**PC 18:1_22:6**

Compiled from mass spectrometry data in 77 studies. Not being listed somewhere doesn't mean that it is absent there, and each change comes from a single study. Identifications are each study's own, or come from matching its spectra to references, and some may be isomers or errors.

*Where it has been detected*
• blood plasma (Homo sapiens)  10 studies
• liver (Mus musculus)  7 studies
• blood plasma (Mus musculus)  6 studies
• heart (Mus musculus)  4 studies
• MDA-MB-231 cells (Homo sapiens)  3 studies
• MIA PaCa-2 cells (Homo sapiens)  3 studies
• left ventricle (Homo sapiens)  2 studies
• PANC-1 cells (Homo sapiens)  2 studies
• Hep3B cells (Homo sapiens)  2 studies
• brain (Mus musculus)  2 studies
• ear skin (Mus musculus)  2 studies
• skeletal muscle (Mus musculus)  2 studies
• white adipose tissue (Mus musculus)  2 studies
• blood serum (Mus musculus)  2 studies
• bone marrow-derived macrophages (Mus musculus)  2 studies
• basal ganglia (Mus musculus)  2 studies
• cerebellum (Mus musculus)  2 studies
• cerebral cortex (Mus musculus)  2 studies
• hippocampus (Mus musculus)  2 studies
• hypothalamus (Mus musculus)  2 studies
• medulla (Mus musculus)  2 studies
• midbrain (Mus musculus)  2 studies
• olfactory bulb (Mus musculus)  2 studies
• pons (Mus musculus)  2 studies
• thalamus (Mus musculus)  2 studies
• CD8+ T cells (Mus musculus)  2 studies
• right ventricle (Ovis aries)  2 studies
• 1771 cells (Canis lupus familiaris)  1 study
• 17CM98 cells (Canis lupus familiaris)  1 study
• Abram cells (Canis lupus familiaris)  1 study
• Angus cells (Canis lupus familiaris)  1 study
• Bliley cells (Canis lupus familiaris)  1 study
• C2 cells (Canis lupus familiaris)  1 study
• CML10C2 cells (Canis lupus familiaris)  1 study
• CML6M cells (Canis lupus familiaris)  1 study
• CMT12 cells (Canis lupus familiaris)  1 study
• CMT27 cells (Canis lupus familiaris)  1 study
• CTAC cells (Canis lupus familiaris)  1 study
• Cindy-HSA cells (Canis lupus familiaris)  1 study
• D17 cells (Canis lupus familiaris)  1 study
• DH82 cells (Canis lupus familiaris)  1 study
• Den-HSA cells (Canis lupus familiaris)  1 study
• Gracie cells (Canis lupus familiaris)  1 study
• HMPOS cells (Canis lupus familiaris)  1 study
• Jones cells (Canis lupus familiaris)  1 study
• Kinsey cells (Canis lupus familiaris)  1 study
• McKinley cells (Canis lupus familiaris)  1 study
• Moresco cells (Canis lupus familiaris)  1 study
• Nike cells (Canis lupus familiaris)  1 study
• OS24 cells (Canis lupus familiaris)  1 study
• OSA8 cells (Canis lupus familiaris)  1 study
• PARKS cells (Canis lupus familiaris)  1 study
• SB cells (Canis lupus familiaris)  1 study
• STSA-1 cells (Canis lupus familiaris)  1 study
• Tyler1 cells (Canis lupus familiaris)  1 study
• Tyler2 cells (Canis lupus familiaris)  1 study
• Yamane cells (Canis lupus familiaris)  1 study
• skeletal muscle (Danio rerio)  1 study
• HEK293 cells (Homo sapiens)  1 study
• dried blood spots (Homo sapiens)  1 study
• blood serum (Homo sapiens)  1 study
• dedifferentiated liposarcoma cells (Homo sapiens)  1 study
• subcutaneous adipose tissue (Homo sapiens)  1 study
• visceral adipose tissue (Homo sapiens)  1 study
• A375 cells (Homo sapiens)  1 study
• HCT116 spheroids (Homo sapiens)  1 study
• HT-29 spheroids (Homo sapiens)  1 study
• aortic valve (Homo sapiens)  1 study
• U2OS cells (Homo sapiens)  1 study
• MCF-7 cells (Homo sapiens)  1 study
• T-47D cells (Homo sapiens)  1 study
• A549 cells (Homo sapiens)  1 study
• RCC4 cells (Homo sapiens)  1 study
• dorsolateral prefrontal cortex (Homo sapiens)  1 study
• HT-1080 cells (Homo sapiens)  1 study
• C2C12 cells (Mus musculus)  1 study
• adrenal gland (Mus musculus)  1 study
• brown adipose tissue (Mus musculus)  1 study
• eye (Mus musculus)  1 study
• kidney (Mus musculus)  1 study
• small intestine (Mus musculus)  1 study
• testis (Mus musculus)  1 study
• skin (Mus musculus)  1 study
• retina (Mus musculus)  1 study
• embryonic fibroblasts (Mus musculus)  1 study
• lung (Mus musculus)  1 study
• lung (Mus musculus with Mycobacterium tuberculosis)  1 study
• adipose tissue (Mus musculus)  1 study
• KPC cells (Mus musculus)  1 study
• NIH-3T3 cells (Mus musculus)  1 study
• heart ventricle (Mus musculus)  1 study
• liver tumor (Mus musculus)  1 study
• spleen (Myotis lucifugus)  1 study
• spleen (Myotis lucifugus with Pseudogymnoascus destructans)  1 study
• white adipose tissue (Myotis lucifugus)  1 study
• blood serum (Rattus norvegicus)  1 study
• blood plasma (Rattus norvegicus)  1 study
• gastrocnemius muscle (Rattus norvegicus)  1 study
• heart (Rattus norvegicus)  1 study
• kidney (Rattus norvegicus)  1 study
• liver (Rattus norvegicus)  1 study
• optic tectum (Xenopus laevis)  1 study

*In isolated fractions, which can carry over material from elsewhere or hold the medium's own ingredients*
• skeletal muscle, mitochondria (Homo sapiens)  1 study
• endothelial cells, extracellular vesicles (Mus musculus)  1 study
• heart, mitochondria (Mus musculus)  1 study
• NIH-3T3 cells, nucleus (Mus musculus)  1 study
• NIH-3T3 cells, membranes (Mus musculus)  1 study
• skeletal muscle, mitochondria (Mus musculus)  1 study
• blood plasma, lipoprotein fractions (Mus musculus)  1 study
• kidney cortex, mitochondria (Rattus norvegicus)  1 study

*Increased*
• human A375 melanoma cells | ranolazine vs no ranolazine, in vemurafenib-resistant cells | 1.6-fold (n=4)
• adrenal gland of 8-10 week old male C57BL/6J mice | Fads2 knockout vs wild type | 2.5-fold (n=3)
• EDTA blood plasma of 10-month-old male db/db mice vs EDTA blood plasma of 10-month-old male db/m mice | db/db diabetic vs db/m control, both at night (ZT17) | 1.7-fold (n=3)
• bone marrow-derived macrophages from male C57BL/6J mice | acetylated LDL preload vs untreated | 1.6-fold (n=4)
• bone marrow-derived macrophages from male C57BL/6J mice | TLR2 ligand (48 h) vs untreated | 1.6-fold (n=4)
• bone marrow-derived macrophages from male C57BL/6J mice | TLR3 ligand (48 h) vs untreated | 1.8-fold (n=4)
• bone marrow-derived macrophages from male C57BL/6J mice | TLR4 ligand (48 h) vs untreated | 2-fold (n=4)
• bone marrow-derived macrophages differentiated in culture from C57BL/6J mice | TLR4 ligand (48 h) vs untreated | 2.1-fold (n=4)
• bone marrow-derived macrophages from C57BL/6J mice | TLR3 ligand (48 h) vs untreated, wild type | 1.6-fold (n=3)
• bone marrow-derived macrophages from C57BL/6J mice | TLR4 ligand (48 h) vs untreated, wild type | 1.6-fold (n=4)
• bone marrow-derived macrophages from C57BL/6J mice | TLR3 ligand (48 h) vs untreated | 1.7-fold (n=4)
• bone marrow-derived macrophages from C57BL/6J mice | TLR4 ligand (48 h) vs untreated | 1.6-fold (n=4)
• bone marrow-derived macrophages from C57BL/6J mice, wild-type | interferon-beta vs untreated | 1.6-fold (n=4)
• bone marrow-derived macrophages from C57BL/6J mice, wild-type | TLR3 ligand vs untreated | 2-fold (n=4)
• human Hep3B cells expressing PNPLA3(I148M) | oleic acid (24 h) vs basal medium, in PNPLA3(I148M) cells | 1.8-fold (n=12)
• lung of adult female BALB/c mice | 12 weeks after Mycobacterium tuberculosis infection vs uninfected | 1.7-fold (n=5)
• human MDA-MB-231 breast cancer cells | radioresistant vs parental cells | 1.6-fold (n=5)
• (peri)nuclear fraction of mouse NIH-3T3 fibroblasts | valinomycin (10 µM, 48 h) vs vehicle | 1.5-fold (n=3)
• non-nuclear membrane fraction of mouse NIH-3T3 fibroblasts | valinomycin (10 µM, 48 h) vs vehicle | 1.7-fold (n=3)

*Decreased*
• atria of approximately 20-week-old female FVB/N mice | dnPI3K transgene (homozygous) vs non-transgenic, females | 1.7-fold (n=10)
• atria of approximately 20-week-old female FVB/N mice | dnPI3K transgene (heterozygous) vs non-transgenic, females | 1.6-fold (n=10)
• atria of approximately 20-week-old male FVB/N mice | dnPI3K transgene (homozygous) vs non-transgenic, males | 1.7-fold (n=7)
• blood plasma of 26-week-old female mice | alkylglycerol diet vs standard chow, in dilated cardiomyopathy | 1.5-fold (n=7)
• blood plasma of 26-week-old female mice | alkylglycerol diet vs standard chow, in non-transgenic mice | 2-fold (n=11)
• serum from older men | diabetes vs non-diabetic controls | 1.9-fold (n=5)
• dried blood spots from older men | diabetes vs non-diabetic controls | 2.1-fold (n=5)
• ear skin of mice at 10 weeks of age | Spade vs wild type at 10 weeks | 2-fold (n=3)
• hearts of seven-month-old male mice on a high-fat diet, fasted 24 h | VLCAD knockout vs wild type, both on high-fat diet and fasted | 2.1-fold (n=10)
• ventricles of 26-week-old female mice | dilated cardiomyopathy vs non-transgenic, both on standard chow | 1.7-fold (n=8)
• ventricles of 26-week-old male mice | dilated cardiomyopathy vs non-transgenic, both on standard chow | 1.7-fold (n=7)
• liver of 6-week-old male C57BL/6J mice | Scd1-defective (Scd1 ab-2J) vs wild type | 1.6-fold (n=5)
• liver of female fat-1 transgenic mice fed a high-fat diet | ethanol binge (5 g/kg, 9 h) vs saline, fat-1 mice on a high-fat diet | 2-fold (n=7)
• human MCF-7 breast cancer cells | giredestrant (1 nM, 7 days) vs DMSO | 1.7-fold (n=4)
• human MCF-7 breast cancer cells | palbociclib (200 nM, 7 days) vs DMSO | 2.2-fold (n=4)
• human MCF-7 breast cancer cells | giredestrant plus palbociclib (7 days) vs DMSO | 2.5-fold (n=4)
• human MDA-MB-231 breast cancer cells | Zeb1 stable knockdown vs shCtrl control | 2.1-fold (n=9)
• human MDA-MB-231 breast cancer cells | 3 µM complex 1 (2 h) vs DMSO | 1.8-fold (n=3)
• human MDA-MB-231 breast cancer cells | 10 µM complex 1 (2 h) vs DMSO | 2.1-fold (n=3)
• human MDA-MB-231 breast cancer cells | 3 µM complex 2 (2 h) vs DMSO | 2-fold (n=3)
• human MDA-MB-231 breast cancer cells | 10 µM complex 2 (2 h) vs DMSO | 1.8-fold (n=3)
• human OVCAR-5 cells | carboplatin-resistant vs parental | 1.6-fold (n=3)
• human Panc1 pancreatic ductal adenocarcinoma cells | gemcitabine-resistant vs control | 2.5-fold (n=3)
• hind leg skeletal muscle of 6-week-old male C57BL/6J mice | Scd1-defective (Scd1 ab-2J) vs wild type | 1.7-fold (n=5)
• human T-47D breast cancer cells | giredestrant plus palbociclib (7 days) vs DMSO | 2-fold (n=4)
• white abdominal fat of 6-week-old male C57BL/6J mice | Scd1-defective (Scd1 ab-2J) vs wild type | 2.5-fold (n=5)